# CSRNP2 (Cysteine/serine-rich nuclear protein 2), Homo sapiens

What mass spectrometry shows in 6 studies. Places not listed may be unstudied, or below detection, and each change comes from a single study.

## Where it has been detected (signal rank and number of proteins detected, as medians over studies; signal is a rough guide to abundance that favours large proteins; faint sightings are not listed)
* prostate cancer cells | #6500 of 9600 (1 study)

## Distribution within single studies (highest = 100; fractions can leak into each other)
* NALM-16 cells 100, MHH-CALL-3 cells 96, MOLT-17 cells 63, MOLT-16 cells 46, down to COG-LL-402h cells 16

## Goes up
* human KOLF2.1J iPSCs differentiated into neurons in culture; day 3 of neuronal differentiation vs undifferentiated iPSCs: 2.1-fold (n=5)
* human KOLF2.1J iPSCs differentiated into neurons in culture; day 7 of neuronal differentiation vs undifferentiated iPSCs: 1.7-fold (n=5)
* human KOLF2.1J iPSCs differentiated into neurons in culture; day 10 of neuronal differentiation vs undifferentiated iPSCs: 1.7-fold (n=5)
* human KOLF2.1J iPSCs differentiated into neurons in culture; day 21 of neuronal differentiation vs undifferentiated iPSCs: 1.6-fold (n=5)
* human KOLF2.1J iPSCs differentiated into neurons in culture; day 28 of neuronal differentiation vs undifferentiated iPSCs: 1.8-fold (n=5)

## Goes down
* proliferative early-passage human IMR90 lung fibroblasts; DMAG-17 (3 days) vs untreated: 2.2-fold (n=3)

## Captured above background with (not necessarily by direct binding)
* Strep-Tactin pull-downs from human HEK293 Flp-In T-REx cells stably expressing Strep-HA tagged bait proteins; PP1alpha pull-down vs GFP alone: quantified only in PP1alpha bait (n=3)
* streptavidin pull-downs of biotinylated proteins from human RKO cells expressing TurboID-TRIM52 vs streptavidin pull-downs of biotinylated proteins from human RKO cells expressing TurboID-EGFP; TurboID-TRIM52 pull-down vs TurboID-EGFP pull-down, both with epoxomicin: 5-fold (n=3)